**NP_001230999.1 – 40S ribosomal protein S11 in Sus scrofa**

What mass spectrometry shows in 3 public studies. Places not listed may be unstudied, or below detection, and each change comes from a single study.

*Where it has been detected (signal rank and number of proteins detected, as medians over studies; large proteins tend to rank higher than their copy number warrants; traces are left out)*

  muscle satellite cells: no. 200 of 2700 (1 study)
  skeletal muscle (upper arm): no. 440 of 1600 (1 study)
  skeletal muscle (thigh): no. 480 of 1700 (1 study)
  skeletal muscle: no. 510 of 1800 (2 studies, 510 to 520)
  heart: no. 660 of 1700 (1 study)
  triceps brachii muscle: no. 590 of 950 (1 study)